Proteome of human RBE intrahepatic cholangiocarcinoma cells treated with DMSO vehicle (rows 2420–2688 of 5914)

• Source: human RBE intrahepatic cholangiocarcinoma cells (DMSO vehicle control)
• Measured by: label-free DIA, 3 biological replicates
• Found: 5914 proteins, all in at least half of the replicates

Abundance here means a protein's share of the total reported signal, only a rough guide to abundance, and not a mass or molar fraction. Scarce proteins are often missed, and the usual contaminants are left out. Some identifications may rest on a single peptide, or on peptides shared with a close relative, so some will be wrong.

Rank	Gene name	Description	Share (ppm)
2420	MEMO1	Protein MEMO1	74
2421	VPS35L	VPS35 endosomal protein-sorting factor-like	74
2422	GNL2	Nucleolar GTP-binding protein 2	74
2423	RPP30	Ribonuclease P protein subunit p30	74
2424	SREK1	Splicing regulatory glutamine/lysine-rich protein 1	74
2425	DYNC1I2	Cytoplasmic dynein 1 intermediate chain 2	74
2426	XPA	DNA repair protein complementing XP-A cells	74
2427	UQCRQ	Cytochrome b-c1 complex subunit 8	74
2428	BAZ2A	Bromodomain adjacent to zinc finger domain protein 2A	73
2429	HAX1	HCLS1-associated protein X-1	73
2430	COX20	Cytochrome c oxidase assembly protein COX20, mitochondrial	73
2431	TSNAX	Translin-associated protein X	73
2432	ISY1	Pre-mRNA-splicing factor ISY1 homolog	73
2433	RBPJ	Recombining binding protein suppressor of hairless	73
2434	BPNT1	3'(2'),5'-bisphosphate nucleotidase 1	73
2435	AASDHPPT	L-aminoadipate-semialdehyde dehydrogenase-phosphopantetheinyl transferase	73
2436	INTS13	Integrator complex subunit 13	73
2437	KYAT3	Kynurenine--oxoglutarate transaminase 3	73
2438	ATP5F1D	ATP synthase F(1) complex subunit delta, mitochondrial	73
2439	MTCL2	Microtubule cross-linking factor 2	73
2440	GABPA	GA-binding protein alpha chain	73
2441	UBAP2	Ubiquitin-associated protein 2	73
2442	IFITM3	Interferon-induced transmembrane protein 3	73
2443	POLR2J	DNA-directed RNA polymerase II subunit RPB11-a	73
2444	PPP1CB	Serine/threonine-protein phosphatase PP1-beta catalytic subunit	73
2445	SCGB1A1	Uteroglobin	73
2446	RILPL2	RILP-like protein 2	73
2447	VTI1B	Vesicle transport through interaction with t-SNAREs homolog 1B	73
2448	LGALS3BP	Galectin-3-binding protein	73
2449	PAK1IP1	p21-activated protein kinase-interacting protein 1	73
2450	BRD3	Bromodomain-containing protein 3	73
2451	BRAT1	Integrator complex assembly factor BRAT1	73
2452	PHLDB1	Pleckstrin homology-like domain family B member 1	73
2453	SAP18	Histone deacetylase complex subunit SAP18	73
2454	FAM91A1	Protein FAM91A1	72
2455	PLD3	5'-3' exonuclease PLD3	72
2456	EHMT2	Histone-lysine N-methyltransferase EHMT2	72
2457	PDCD2L	Programmed cell death protein 2-like	72
2458	HSPB8	Heat shock protein beta-8	72
2459	GPS1	COP9 signalosome complex subunit 1	72
2460	SPATA20	Spermatogenesis-associated protein 20	72
2461	TSFM	Elongation factor Ts, mitochondrial	72
2462	GLRX5	Glutaredoxin-related protein 5, mitochondrial	72
2463	IDH3G	Isocitrate dehydrogenase [NAD] subunit gamma, mitochondrial	72
2464	NOL10	Nucleolar protein 10	72
2465	EPDR1	Mammalian ependymin-related protein 1	72
2466	MIA2	Melanoma inhibitory activity protein 2	72
2467	ZC3HAV1L	Zinc finger CCCH-type antiviral protein 1-like	72
2468	POLR2G	DNA-directed RNA polymerase II subunit RPB7	72
2469	ATL3	Atlastin-3	72
2470	TSSC4	U5 small nuclear ribonucleoprotein TSSC4	72
2471	GALK1	Galactokinase	72
2472	CBR3	Carbonyl reductase [NADPH] 3	72
2473	CKS2	Cyclin-dependent kinases regulatory subunit 2	72
2474	ANO10	Anoctamin-10	72
2475	TPBG	Trophoblast glycoprotein	72
2476	SNRPG	Small nuclear ribonucleoprotein G	72
2477	NCSTN	Nicastrin	72
2478	ARL4C	ADP-ribosylation factor-like protein 4C	72
2479	BCKDHB	2-oxoisovalerate dehydrogenase subunit beta, mitochondrial	72
2480	KEAP1	Kelch-like ECH-associated protein 1	72
2481	TKFC	Triokinase/FMN cyclase	72
2482	GRPEL1	GrpE protein homolog 1, mitochondrial	72
2483	UBAP2L	Ubiquitin-associated protein 2-like	72
2484	RSL24D1	Probable ribosome biogenesis protein RLP24	72
2485	ACOT8	Acyl-coenzyme A thioesterase 8	72
2486	PAF1	RNA polymerase II-associated factor 1 homolog	72
2487	XXYLT1	Xyloside xylosyltransferase 1	72
2488	MLLT1	Protein ENL	72
2489	P3H1	Prolyl 3-hydroxylase 1	72
2490	CRKL	Crk-like protein	72
2491	SUPV3L1	ATP-dependent RNA helicase SUPV3L1, mitochondrial	72
2492	NDUFA10	NADH dehydrogenase [ubiquinone] 1 alpha subcomplex subunit 10, mitochondrial	72
2493	HNRNPLL	Heterogeneous nuclear ribonucleoprotein L-like	72
2494	METTL26	Methyltransferase-like 26	72
2495	CHTF18	Chromosome transmission fidelity protein 18 homolog	71
2496	TMX1	Thioredoxin-related transmembrane protein 1	71
2497	HIF1AN	Hypoxia-inducible factor 1-alpha inhibitor	71
2498	ARL6IP6	ADP-ribosylation factor-like protein 6-interacting protein 6	71
2499	IQGAP2	Ras GTPase-activating-like protein IQGAP2	71
2500	EXOSC8	Exosome complex component RRP43	71
2501	GNG5	Guanine nucleotide-binding protein G(I)/G(S)/G(O) subunit gamma-5	71
2502	KIF20A	Kinesin-like protein KIF20A	71
2503	REEP4	Receptor expression-enhancing protein 4	71
2504	C9orf78	Splicing factor C9orf78	71
2505	DERL1	Derlin-1	71
2506	SCRN1	Secernin-1	71
2507	DCTN1	Dynactin subunit 1	71
2508	DNAAF10	Dynein axonemal assembly factor 10	71
2509	NUP50	Nuclear pore complex protein Nup50	71
2510	CPNE2	Copine-2	71
2511	MT1X	Metallothionein-1X	71
2512	IPO8	Importin-8	71
2513	SNAP29	Synaptosomal-associated protein 29	71
2514	UQCC2	Ubiquinol-cytochrome c reductase complex assembly factor 2	71
2515	HPS6	BLOC-2 complex member HPS6	71
2516	ARMT1	Damage-control phosphatase ARMT1	71
2517	TMEM63A	Mechanosensitive cation channel TMEM63A	71
2518	PCLAF	PCNA-associated factor	71
2519	NDUFV1	NADH dehydrogenase [ubiquinone] flavoprotein 1, mitochondrial	71
2520	ZC3H14	Zinc finger CCCH domain-containing protein 14	71
2521	CIAO2B	Cytosolic iron-sulfur assembly component 2B	71
2522	PLRG1	Pleiotropic regulator 1	71
2523	LARP4	La-related protein 4	71
2524	RABEPK	Rab9 effector protein with kelch motifs	71
2525	TUBG1	Tubulin gamma-1 chain	71
2526	RRP9	U3 small nucleolar RNA-interacting protein 2	71
2527	WDR91	WD repeat-containing protein 91	71
2528	SCAF11	Protein SCAF11	71
2529	DNAJC30	DnaJ homolog subfamily C member 30, mitochondrial	71
2530	GMNN	Geminin	71
2531	PDZD11	PDZ domain-containing protein 11	71
2532	ADI1	Acireductone dioxygenase	71
2533	ATAD1	Outer mitochondrial transmembrane helix translocase	71
2534	MMP7	Matrilysin	71
2535	KGD4	Alpha-ketoglutarate dehydrogenase component 4	71
2536	ABHD14B	Putative protein-lysine deacylase ABHD14B	71
2537	USP9X	Ubiquitin carboxyl-terminal hydrolase 9X	71
2538	DAB2IP	Disabled homolog 2-interacting protein	71
2539	DNAJC10	DnaJ homolog subfamily C member 10	71
2540	PRKRA	Interferon-inducible double-stranded RNA-dependent protein kinase activator A	71
2541	VMA12	Vacuolar ATPase assembly protein VMA12	70
2542	VPS37C	Vacuolar protein sorting-associated protein 37C	70
2543	SUZ12	Polycomb protein SUZ12	70
2544	SPATS2L	SPATS2-like protein	70
2545	ZNF800	Zinc finger protein 800	70
2546	EEA1	Early endosome antigen 1	70
2547	DOCK7	Dedicator of cytokinesis protein 7	70
2548	AVEN	Cell death regulator Aven	70
2549	NIP7	60S ribosome subunit biogenesis protein NIP7 homolog	70
2550	PUM3	Pumilio homolog 3	70
2551	DDI2	Protein DDI1 homolog 2	70
2552	SRSF4	Serine/arginine-rich splicing factor 4	70
2553	CTSC	Dipeptidyl peptidase 1	70
2554	CXXC5	CXXC-type zinc finger protein 5	70
2555	ORC1	Origin recognition complex subunit 1	70
2556	TTC13	Tetratricopeptide repeat protein 13	70
2557	IGSF8	Immunoglobulin superfamily member 8	70
2558	FLRT2	Leucine-rich repeat transmembrane protein FLRT2	70
2559	PLIN2	Perilipin-2	70
2560	RFX1	MHC class II regulatory factor RFX1	70
2561	RHOT1	Mitochondrial Rho GTPase 1	70
2562	GRN	Progranulin	70
2563	B2M	Beta-2-microglobulin	70
2564	FMNL1	Formin-like protein 1	70
2565	MTPN	Myotrophin	70
2566	BROX	BRO1 domain-containing protein BROX	70
2567	RTKN	Rhotekin	70
2568	PPT1	Palmitoyl-protein thioesterase 1	70
2569	GKAP1	G kinase-anchoring protein 1	70
2570	OTUD6B	Deubiquitinase OTUD6B	70
2571	TIMP2	Metalloproteinase inhibitor 2	70
2572	SPOUT1	28S rRNA (uridine-N(3))-methyltransferase	70
2573	MRFAP1	MORF4 family-associated protein 1	70
2574	FANCD2	Fanconi anemia group D2 protein	70
2575	MFN2	Mitofusin-2	70
2576	PTGR3	Prostaglandin reductase 3	70
2577	CIT	Citron Rho-interacting kinase	70
2578	PELO	Protein pelota homolog	70
2579	STK3	Serine/threonine-protein kinase 3	69
2580	NOP53	Ribosome biogenesis protein NOP53	69
2581	PEA15	Astrocytic phosphoprotein PEA-15	69
2582	BAG3	BAG family molecular chaperone regulator 3	69
2583	ADPRS	ADP-ribosylhydrolase ARH3	69
2584	TATDN1	Deoxyribonuclease TATDN1	69
2585	LLPH	Protein LLP homolog	69
2586	F8A1	40-kDa huntingtin-associated protein	69
2587	MICAL2	[F-actin]-monooxygenase MICAL2	69
2588	TAF15	TATA-binding protein-associated factor 2N	69
2589	XIAP	E3 ubiquitin-protein ligase XIAP	69
2590	NSL1	Kinetochore-associated protein NSL1 homolog	69
2591	PGM1	Phosphoglucomutase-1	69
2592	RBM8A	RNA-binding protein 8A	69
2593	CIRBP	Cold-inducible RNA-binding protein	69
2594	H2AC4/H2AC25	Histone H2A type 1-B/E	69
2595	GFUS	GDP-L-fucose synthase	69
2596	MT2A	Metallothionein-2	69
2597	NCKAP1	Nck-associated protein 1	69
2598	OCC1	Overexpressed in colon carcinoma 1 protein	69
2599	TACC1	Transforming acidic coiled-coil-containing protein 1	69
2600	SRI	Sorcin	69
2601	COMMD3	COMM domain-containing protein 3	69
2602	PRPF18	Pre-mRNA-splicing factor 18	69
2603	HECTD1	E3 ubiquitin-protein ligase HECTD1	69
2604	TMED1	Transmembrane emp24 domain-containing protein 1	69
2605	BOLA1	BolA-like protein 1	69
2606	RNF181	E3 ubiquitin-protein ligase RNF181	69
2607	KIF14	Kinesin-like protein KIF14	69
2608	ITPR1	Inositol 1,4,5-trisphosphate-gated calcium channel ITPR1	69
2609	RHOG	Rho-related GTP-binding protein RhoG	69
2610	RNASEH2A	Ribonuclease H2 subunit A	69
2611	KIFC1	Kinesin-like protein KIFC1	69
2612	MTIF2	Translation initiation factor IF-2, mitochondrial	69
2613	WDR26	WD repeat-containing protein 26	69
2614	PDXDC1	Pyridoxal-dependent decarboxylase domain-containing protein 1	68
2615	RIF1	Telomere-associated protein RIF1	68
2616	SLBP	Histone RNA hairpin-binding protein	68
2617	SLC12A2	Solute carrier family 12 member 2	68
2618	KIF21A	Kinesin-like protein KIF21A	68
2619	PLXNB2	Plexin-B2	68
2620	NUCB2	Nucleobindin-2	68
2621	TOR1AIP2	Torsin-1A-interacting protein 2	68
2622	DCK	Deoxycytidine kinase	68
2623	SLC7A1	High affinity cationic amino acid transporter 1	68
2624	MYL9	Myosin regulatory light polypeptide 9	68
2625	MTX2	Metaxin-2	68
2626	KTN1	Kinectin	68
2627	ARFGAP3	ADP-ribosylation factor GTPase-activating protein 3	68
2628	MRPS35	Small ribosomal subunit protein mS35	68
2629	PSMG1	Proteasome assembly chaperone 1	68
2630	ITPK1	Inositol-tetrakisphosphate 1-kinase	68
2631	MPI	Mannose-6-phosphate isomerase	68
2632	BIN3	Bridging integrator 3	68
2633	UTP14A	U3 small nucleolar RNA-associated protein 14 homolog A	68
2634	GOT1	Aspartate aminotransferase, cytoplasmic	68
2635	FOXRED1	FAD-dependent oxidoreductase domain-containing protein 1	68
2636	RPRD1A	Regulation of nuclear pre-mRNA domain-containing protein 1A	68
2637	BTAF1	TATA-binding protein-associated factor 172	68
2638	CDK4	Cyclin-dependent kinase 4	68
2639	HACL1	2-hydroxyacyl-CoA lyase 1	68
2640	CDK2	Cyclin-dependent kinase 2	68
2641	NDUFB5	NADH dehydrogenase [ubiquinone] 1 beta subcomplex subunit 5, mitochondrial	68
2642	TFAM	Transcription factor A, mitochondrial	68
2643	NDUFB10	NADH dehydrogenase [ubiquinone] 1 beta subcomplex subunit 10	68
2644	CRNKL1	Crooked neck-like protein 1	68
2645	BID	BH3-interacting domain death agonist	67
2646	CWC22	Pre-mRNA-splicing factor CWC22 homolog	67
2647	COA6	Cytochrome c oxidase assembly factor 6 homolog	67
2648	AUP1	Lipid droplet-regulating VLDL assembly factor AUP1	67
2649	PARG	Poly(ADP-ribose) glycohydrolase	67
2650	TRMT1	tRNA (guanine(26)-N(2))-dimethyltransferase	67
2651	RIPK2	Receptor-interacting serine/threonine-protein kinase 2	67
2652	PRRC2B	Protein PRRC2B	67
2653	KRI1	Protein KRI1 homolog	67
2654	GAK	Cyclin-G-associated kinase	67
2655	ITGA5	Integrin alpha-5	67
2656	HAUS6	HAUS augmin-like complex subunit 6	67
2657	RBM27	RNA-binding protein 27	67
2658	UBR7	Putative E3 ubiquitin-protein ligase UBR7	67
2659	EXOC7	Exocyst complex component 7	67
2660	DAP	Death-associated protein 1	67
2661	PPIE	Peptidyl-prolyl cis-trans isomerase E	67
2662	LIMD1	LIM domain-containing protein 1	67
2663	BMS1	Ribosome biogenesis protein BMS1 homolog	67
2664	RUFY1	RUN and FYVE domain-containing protein 1	67
2665	SEH1L	Nucleoporin SEH1	67
2666	CFAP161	Cilia- and flagella-associated protein 161	67
2667	COQ3	Ubiquinone biosynthesis O-methyltransferase, mitochondrial	67
2668	HDDC2	5'-deoxynucleotidase HDDC2	67
2669	MRPL12	Large ribosomal subunit protein bL12m	67
2670	ZNF326	DBIRD complex subunit ZNF326	67
2671	AURKB	Aurora kinase B	67
2672	PRNP	Major prion protein	67
2673	PIK3C2A	Phosphatidylinositol 4-phosphate 3-kinase C2 domain-containing subunit alpha	67
2674	RAB4A	Ras-related protein Rab-4A	67
2675	SPDL1	Protein Spindly	67
2676	MAPK7	Mitogen-activated protein kinase 7	67
2677	GOLT1B	Vesicle transport protein GOT1B	67
2678	PEX1	Peroxisomal ATPase PEX1	67
2679	VAC14	Protein VAC14 homolog	67
2680	EPHA2	Ephrin type-A receptor 2	67
2681	TCAF1	TRPM8 channel-associated factor 1	67
2682	PTPN11	Tyrosine-protein phosphatase non-receptor type 11	67
2683	PEF1	Peflin	67
2684	WDR54	WD repeat-containing protein 54	66
2685	IGBP1	Immunoglobulin-binding protein 1	66
2686	PAIP1	Polyadenylate-binding protein-interacting protein 1	66
2687	DCAF7	DDB1- and CUL4-associated factor 7	66
2688	TSN	Translin	66